Alkyne-palmitate-labelled proteins enriched from human HEK293T cells versus palmitic acid control

HEK293T cells were fed either an alkyne-tagged palmitic acid analogue (YnPal) or ordinary palmitic acid. Proteins that took up the tagged lipid, mostly through S-acylation of cysteines, were linked to biotin by click chemistry and captured on NeutrAvidin beads. Comparing against the untagged palmitate control separates genuinely labelled proteins from those that stick to the beads nonspecifically.

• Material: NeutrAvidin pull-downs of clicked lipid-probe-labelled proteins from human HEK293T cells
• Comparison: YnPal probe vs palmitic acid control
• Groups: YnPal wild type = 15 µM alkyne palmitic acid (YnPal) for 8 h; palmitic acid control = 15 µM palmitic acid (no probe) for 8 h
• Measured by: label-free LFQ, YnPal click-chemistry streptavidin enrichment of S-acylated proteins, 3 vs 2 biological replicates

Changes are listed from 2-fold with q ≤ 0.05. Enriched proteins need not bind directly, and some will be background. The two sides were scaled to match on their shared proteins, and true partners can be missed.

Of 1276 proteins compared, 70 were enriched.

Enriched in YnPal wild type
gene,description,fold,replicates agreeing
TFRC,Transferrin receptor protein 1,61x,3/3
PI4K2A,Phosphatidylinositol 4-kinase type 2-alpha,54x,3/3
CD81,CD81 antigen,31x,3/3
TSPAN3,Tetraspanin-3,25x,3/3
FLOT2,Flotillin-2,21x,3/3
CPD,Carboxypeptidase D,17x,3/3
SLC1A5,Neutral amino acid transporter B(0),13x,3/3
STX12,Syntaxin-12,11x,3/3
CD9,CD9 antigen,8.1x,3/3
STOM,Stomatin,7.9x,3/3
CKAP4,Cytoskeleton-associated protein 4,7.3x,3/3
SCAMP3,Secretory carrier-associated membrane protein 3,6.4x,3/3
CANX,Calnexin,5.7x,3/3
GNA11,Guanine nucleotide-binding protein subunit alpha-11,5.6x,3/3
GLG1,Golgi apparatus protein 1,5.1x,3/3
SCAMP1,Secretory carrier-associated membrane protein 1,4.7x,3/3
MARCKS,Myristoylated alanine-rich C-kinase substrate,4.1x,3/3
TMX1,Thioredoxin-related transmembrane protein 1,3.7x,3/3
SFXN1,Sideroflexin-1,2.2x,3/3

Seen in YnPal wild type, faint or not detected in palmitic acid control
symbol,name,replicates detected
TSPAN6,Tetraspanin-6,3/3
GOLIM4,Golgi integral membrane protein 4,3/3
NCAM1,Neural cell adhesion molecule 1,3/3
VAMP3,Vesicle-associated membrane protein 3,3/3
GALNT1,Polypeptide N-acetylgalactosaminyltransferase 1,3/3
CXADR,Coxsackievirus and adenovirus receptor,3/3
RAP2C,Ras-related protein Rap-2c,3/3
DNAJC5,DnaJ homolog subfamily C member 5,3/3
PLSCR1,Phospholipid scramblase 1,3/3
CD63,CD63 antigen,3/3
SERINC1,Serine incorporator 1,3/3
SERINC3,Serine incorporator 3,3/3
RAP2B,Ras-related protein Rap-2b,3/3
JAM3,Junctional adhesion molecule C,3/3
CD151,CD151 antigen,3/3
STX7,Syntaxin-7,3/3
SLC30A1,Proton-coupled zinc antiporter SLC30A1,3/3
GOLGA7,Golgin subfamily A member 7,3/3
AP1AR,AP-1 complex-associated regulatory protein,3/3
MARCKSL1,MARCKS-related protein,3/3
KIAA0319L,Dyslexia-associated protein KIAA0319-like protein,3/3
B4GAT1,"Beta-1,4-glucuronyltransferase 1",3/3
CD276,CD276 antigen,3/3
PTK7,Inactive tyrosine-protein kinase 7,3/3
SPRYD7,SPRY domain-containing protein 7,3/3
PI4K2B,Phosphatidylinositol 4-kinase type 2-beta,3/3
IGF2R,Cation-independent mannose-6-phosphate receptor,3/3
TMEM115,Transmembrane protein 115,3/3
ARL15,ADP-ribosylation factor-like protein 15,3/3
SEC62,Translocation protein SEC62,3/3
CSNK1G3,Casein kinase I isoform gamma-3,3/3
PPP3R1,Calcineurin subunit B type 1,3/3
TTYH3,Protein tweety homolog 3,3/3
TMEM59,Transmembrane protein 59,3/3
RPA3,Replication protein A 14 kDa subunit,3/3
LSR,Lipolysis-stimulated lipoprotein receptor,3/3
GLCE,D-glucuronyl C5-epimerase,3/3
PALM,Paralemmin-1,3/3
ECE1,Endothelin-converting enzyme 1,3/3
LMBRD1,Lysosomal cobalamin transport escort protein LMBD1,3/3
STX8,Syntaxin-8,3/3
LYN,Tyrosine-protein kinase Lyn,3/3
SYT2,Synaptotagmin-2,3/3
EBAG9,Receptor-binding cancer antigen expressed on SiSo cells,3/3
PWP2,Periodic tryptophan protein 2 homolog,3/3
MCAM,Cell surface glycoprotein MUC18,3/3
SORT1,Sortilin,3/3
DEGS1,Sphingolipid delta(4)-desaturase DES1,3/3
NDST1,Bifunctional heparan sulfate N-deacetylase/N-sulfotransferase 1,3/3
SCAMP4,Secretory carrier-associated membrane protein 4,3/3
SLC39A10,Zinc transporter ZIP10,3/3

The strongest enrichment is in well-known S-acylated membrane proteins: transferrin receptor, tetraspanins (CD81, CD9, TSPAN3, CD63), flotillin-2, stomatin, calnexin, SCAMPs and the ZDHHC20 substrate PI4K2A. Because this is an affinity capture, the values reflect probe labelling and enrichment rather than cellular abundance, and a few mitochondrial proteins in the list may be background binders.